== TG 18:1_38:4 ==

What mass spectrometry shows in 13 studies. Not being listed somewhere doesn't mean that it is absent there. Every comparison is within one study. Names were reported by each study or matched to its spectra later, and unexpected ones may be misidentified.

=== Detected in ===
* blood plasma (Homo sapiens) — 3 studies
* liver (Mus musculus) — 2 studies
* blood serum (Homo sapiens) — 1 study
* umbilical cord blood plasma (Homo sapiens) — 1 study
* MCF-7 cells (Homo sapiens) — 1 study
* A549 cells (Homo sapiens) — 1 study
* T3M4 cells (Homo sapiens) — 1 study
* bone marrow-derived macrophages (Mus musculus) — 1 study
* liver tumor (Mus musculus) — 1 study
* white adipose tissue (Myotis lucifugus) — 1 study

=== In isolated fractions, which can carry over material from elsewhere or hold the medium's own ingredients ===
* SH-SY5Y cells, endolysosomes (Homo sapiens) — 1 study

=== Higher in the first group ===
* bone marrow-derived macrophages from male C57BL/6J mice | acetylated LDL preload vs untreated | 12× (n=4)
* bone marrow-derived macrophages from male C57BL/6J mice | TLR3 ligand (48 h) vs untreated | 20× (n=4)
* bone marrow-derived macrophages from male C57BL/6J mice | TLR4 ligand (48 h) vs untreated | 35× (n=4)
* bone marrow-derived macrophages from male C57BL/6J mice | TLR2 ligand (48 h) vs no ligand, both preloaded with acetylated LDL | 1.7× (n=4); this study has 4 more such comparisons
* bone marrow-derived macrophages differentiated in culture from C57BL/6J mice | TLR3 ligand (24 h) vs untreated | 6.6× (n=4)
* bone marrow-derived macrophages differentiated in culture from C57BL/6J mice | TLR4 ligand (24 h) vs untreated | 4× (n=4)
* bone marrow-derived macrophages differentiated in culture from C57BL/6J mice | TLR3 ligand (48 h) vs untreated | 20× (n=4)
* bone marrow-derived macrophages differentiated in culture from C57BL/6J mice | TLR4 ligand (48 h) vs untreated | 9.6× (n=4)
* bone marrow-derived macrophages differentiated in culture from C57BL/6J mice | TLR7 ligand (48 h) vs untreated | 2.2× (n=4)
* bone marrow-derived macrophages from C57BL/6J mice | TLR3 ligand (48 h) vs untreated, wild type | 13× (n=3)
* bone marrow-derived macrophages from C57BL/6J mice | TLR4 ligand (48 h) vs untreated, wild type | 11× (n=4)
* bone marrow-derived macrophages from C57BL/6J mice | TLR4 ligand (48 h) vs untreated, TRIF knockout | 3.7× (n=3)
* bone marrow-derived macrophages from C57BL/6J mice | TLR3 ligand (48 h) vs untreated | 31× (n=4)
* bone marrow-derived macrophages from C57BL/6J mice | TLR4 ligand (48 h) vs untreated | 11× (n=4)
* bone marrow-derived macrophages from C57BL/6J mice | TLR7 ligand (48 h) vs untreated | 5.3× (n=4)
* bone marrow-derived macrophages from C57BL/6J mice | TLR9 ligand (48 h) vs untreated | 2.2× (n=4)
* bone marrow-derived macrophages from C57BL/6J mice | TLR4 ligand (48 h) vs untreated, in MyD88 knockout | 1.5× (n=4)
* bone marrow-derived macrophages from C57BL/6J mice, wild-type | interferon-gamma vs untreated | 2.4× (n=4)
* bone marrow-derived macrophages from C57BL/6J mice, wild-type | TLR3 ligand vs untreated | 12× (n=4)
* bone marrow-derived macrophages from C57BL/6J mice, wild-type | TLR4 ligand vs untreated | 3.1× (n=4)
* bone marrow-derived macrophages from C57BL/6J mice, wild-type | TLR4 ligand plus interferon-gamma vs untreated | 10× (n=4); this study has 3 more such comparisons
* liver of adult male C57BL/6N mice | high fat diet vs control diet, both PBS injected | 8.6× (n=4)
* liver of adult male mice | chronic 10% CCl4 vs olive oil control | 2.7× (n=6)
* human MCF-7 breast cancer cells | giredestrant (7 days) vs DMSO | 2.9× (n=4)
* human MCF-7 breast cancer cells | giredestrant (14 days) vs DMSO | 1.5× (n=4)
* human MCF-7 breast cancer cells | giredestrant (1 nM, 7 days) vs DMSO | 2.4× (n=4)
* human MCF-7 breast cancer cells | palbociclib (200 nM, 7 days) vs DMSO | 2.4× (n=4)
* human MCF-7 breast cancer cells | giredestrant plus palbociclib (7 days) vs DMSO | 8.6× (n=4)
* human T-47D breast cancer cells | giredestrant (1 nM, 7 days) vs DMSO | 1.8× (n=4)
* human T-47D breast cancer cells | palbociclib (200 nM, 7 days) vs DMSO | 1.7× (n=4)
* human T-47D breast cancer cells | giredestrant plus palbociclib (7 days) vs DMSO | 2.1× (n=4)

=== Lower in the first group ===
* bone marrow-derived macrophages from male C57BL/6J mice | TLR2 ligand (48 h) vs untreated | 1.8× (n=4)
* bone marrow-derived macrophages from male C57BL/6J mice | TLR9 ligand (48 h) vs untreated | 2.2× (n=4)
* bone marrow-derived macrophages differentiated in culture from C57BL/6J mice | TLR7 ligand (24 h) vs untreated | 1.6× (n=4)